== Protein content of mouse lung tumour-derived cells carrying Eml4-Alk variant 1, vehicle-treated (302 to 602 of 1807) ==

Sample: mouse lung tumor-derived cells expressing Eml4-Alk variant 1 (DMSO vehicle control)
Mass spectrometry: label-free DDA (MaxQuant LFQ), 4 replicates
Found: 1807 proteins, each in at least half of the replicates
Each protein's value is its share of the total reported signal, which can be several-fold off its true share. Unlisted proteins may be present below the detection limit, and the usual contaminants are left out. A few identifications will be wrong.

Rpl22; 0.054%, seen in 3 of 4
Rpl13a; 0.053%
2200002D01Rik; 0.053%
Rcc2; 0.053%
Phb1; 0.053%
Casp3; 0.052%
Pebp1; 0.052%
Prpf19; 0.052%
Rpl35a; 0.051%
Pcbp1; 0.051%
Eif3i; 0.051%
Khsrp; 0.051%
Rtn4; 0.051%
Rab11b/Rab11a; 0.051%
Rpl21; 0.051%
Rac1/Rac2; 0.051%
Eif3h; 0.051%
Tars1; 0.051%
Psma1; 0.051%
Ruvbl1; 0.051%
Rps27; 0.05%
Psma3; 0.05%
Slc12a2; 0.05%
Calm3/Calm2/Calm1/…; 0.05%
Eif3e; 0.05%
Mcm3; 0.049%
Psmc1; 0.049%
Gspt1/Gspt2; 0.049%
Ctnna1; 0.049%
Cherp; 0.049%
Lap3; 0.048%
Nap1l1; 0.048%
Map4; 0.048%
Got2; 0.047%
Dnmt1; 0.047%
Myef2; 0.047%
Pdia6; 0.047%
Abce1; 0.047%
Pdlim5; 0.047%
Rsl1d1; 0.047%
G6pdx; 0.047%
Racgap1; 0.047%
Fbl; 0.046%
Thrap3; 0.046%
Kpna2; 0.046%
Dstn; 0.046%
Lmo7; 0.046%
H1-1; 0.046%
Acadl; 0.046%
Ctnnd1; 0.046%
Pabpc4; 0.046%
Eif4a3; 0.046%
Gars1; 0.045%
Usp14; 0.045%
Tardbp; 0.045%
Smarca5; 0.045%
Ywhah; 0.045%
Prmt1; 0.045%
Copa; 0.045%
Mcm7; 0.045%
Por; 0.044%
Lars1; 0.044%
Arcn1; 0.044%
Ywhag; 0.044%
Tspan8; 0.044%
Mcm2; 0.044%
Hsd17b12; 0.044%
Rps12; 0.044%, seen in 3 of 4
Eif2a; 0.044%
Sf3b3; 0.044%
Arpc4; 0.044%
Mcm4; 0.044%
Nop2; 0.044%
Rpl9; 0.044%
Eif2s1; 0.043%
Tjp1; 0.043%
Snrnp70; 0.043%
Ddx17; 0.043%
Prpf8; 0.043%
Prdx6; 0.043%
Ppp2r1a; 0.042%
Eif5b; 0.042%
Mtap; 0.042%
Sf3b2; 0.042%
Psma6; 0.042%
Taldo1; 0.042%
Top1; 0.042%
Pdcd6ip; 0.042%
Psma5; 0.042%
Mcm6; 0.042%
Strap; 0.041%
Elavl1; 0.041%
Sdha; 0.041%
Eif3d; 0.041%
Gsn; 0.041%
Cyb5r3; 0.041%
Sf3b1; 0.041%
Dpysl2; 0.04%
Eif5a; 0.04%
Mat2a; 0.04%
Luc7l2; 0.04%
Arf1/Arf3; 0.04%
Psmd1; 0.04%
Iars1; 0.039%
Upf1; 0.039%
Slk; 0.039%
Gnai2; 0.039%
Fkbp1a; 0.039%
Nsfl1c; 0.038%
Hk1; 0.038%
Ebna1bp2; 0.038%
Rhoa; 0.038%
Eif3l; 0.038%
Twf1; 0.038%
Ywhab; 0.038%
Psip1; 0.038%
Txnl1; 0.038%
Pak2; 0.037%
Fus; 0.037%
Idh2; 0.037%
Eif4h; 0.037%
Fxr1; 0.037%
Me1; 0.037%
Hspa4l; 0.037%
Smc1a; 0.037%
Aifm1; 0.037%
Lrrc59; 0.037%
Cand1; 0.037%
Psmd11; 0.036%
Pcna; 0.036%
Eif2s2; 0.036%
Psmd13; 0.036%, seen in 3 of 4
Sars1; 0.036%
Cs; 0.036%
Psmb6; 0.035%
Capn2; 0.035%
Immt; 0.035%
Rpl23; 0.035%
Coro1c; 0.035%
Mdh1; 0.035%
Rab6a/Rab6b; 0.035%
Psmc4; 0.034%
Rab14; 0.034%
Psmc5; 0.034%
Gart; 0.034%
Rpl22l1; 0.034%
Pcbp2; 0.034%
Cacybp; 0.034%
Ehd4; 0.034%
Rps28; 0.034%
Psmd6; 0.033%
Cobll1; 0.033%
Arf4; 0.033%
Myl6; 0.033%
Smc3; 0.033%
Copg1; 0.033%
Arpc1b; 0.033%
Bzw1; 0.033%, seen in 3 of 4
Pnn; 0.033%
Dut; 0.033%
Nop58; 0.033%
Aqp5; 0.033%
Eif1ax/Eif1a; 0.033%, seen in 3 of 4
Serpinh1; 0.033%
Slc3a2; 0.032%
Rdx; 0.032%
Rab7a; 0.032%
Ogfr; 0.032%
Wbp11; 0.032%
Srrt; 0.032%
Npepps; 0.032%
Srm; 0.032%
Capzb; 0.032%
Snrnp200; 0.032%
Arpc2; 0.032%
Trap1; 0.032%
Rps19; 0.032%
Psmc6; 0.032%
Niban2; 0.032%
Rps25; 0.031%
Rangap1; 0.031%
Naa15; 0.031%
Pafah1b1; 0.031%
Parp1; 0.031%
Cavin1; 0.031%
Kif5b; 0.031%
Mcm5; 0.031%
Cd2ap; 0.031%
Hnrnpa0; 0.031%
Cbx3; 0.031%
Ppa1; 0.031%
Pacsin2; 0.031%
Smc2; 0.031%
Bub3; 0.03%
Ehd1; 0.03%
Psmc3; 0.03%
Copb2; 0.03%
Tnks1bp1; 0.03%
Psmb1; 0.03%
Nsun2; 0.03%
Pfas; 0.03%
Rnh1; 0.03%
Myo1c; 0.03%
Got1; 0.03%
Srsf3; 0.03%, seen in 3 of 4
Numa1; 0.03%
Eif6; 0.03%
Qars1; 0.03%
Rpl34; 0.03%
Mars1; 0.03%
Srsf5; 0.03%
Hdgf; 0.029%
Cars1; 0.029%
Hars1; 0.029%
Bclaf1; 0.029%
Epb41l2; 0.029%
Abcf2; 0.029%
Atp5f1c; 0.029%
Impa1; 0.029%
Ranbp1; 0.029%
Ddx19a; 0.029%
Gcn1; 0.029%
Eif3g; 0.029%
Tpp2; 0.029%
Umps; 0.028%
Cmpk1; 0.028%
Prrc2c; 0.028%
Ppp1ca; 0.028%
Septin9; 0.028%
Ubap2l; 0.028%
Larp1; 0.028%
Psmd12; 0.028%
Eif4g2; 0.028%
Rps17; 0.028%
Mki67; 0.028%
Chd4; 0.028%
Aldh18a1; 0.027%
Camk2d; 0.027%
Rps15; 0.027%
Itgb1; 0.027%
Actr3; 0.027%
Actr2; 0.027%
Tubb6; 0.027%
Nup93; 0.027%
Srrm1; 0.027%
Sf3a1; 0.027%
Nherf1; 0.027%
Mvp; 0.027%
Lonp1; 0.027%
Psme3ip1; 0.027%
Thop1; 0.027%
Ilf3; 0.027%
Rpl36a; 0.027%
Rbm14; 0.026%
Gstm1; 0.026%
Txnrd1; 0.026%
Papss1; 0.026%
Snx2; 0.026%
Bsg; 0.026%
Mtdh; 0.026%
Anxa8; 0.026%
Sec31a; 0.026%
Cd44; 0.026%
Ctps1; 0.026%
Pitrm1; 0.026%
Capza1; 0.025%
Ddost; 0.025%
Rab2a; 0.025%
Naa50; 0.025%
Ranbp2; 0.025%
Akr1a1; 0.025%
Rap1b; 0.025%
Rrm1; 0.025%
Sumo2; 0.025%
Ckap5; 0.025%
Yars1; 0.025%
Capg; 0.025%
Atp5pb; 0.025%
Aprt; 0.025%
Rpn2; 0.024%
Usp5; 0.024%
Cops2; 0.024%
Ctnnb1; 0.024%
Fh; 0.024%
Clint1; 0.024%
Snx5; 0.024%
Rtcb; 0.024%
Arhgef2; 0.024%
Asns; 0.024%
Xrn2; 0.024%
Copb1; 0.023%
Clu; 0.023%
Ranbp3; 0.023%
Adss2; 0.023%
G3bp2; 0.023%
Lrpprc; 0.023%
Rps21; 0.023%
Uso1; 0.023%
Ipo7; 0.023%
Cndp2; 0.023%
Myo18a; 0.023%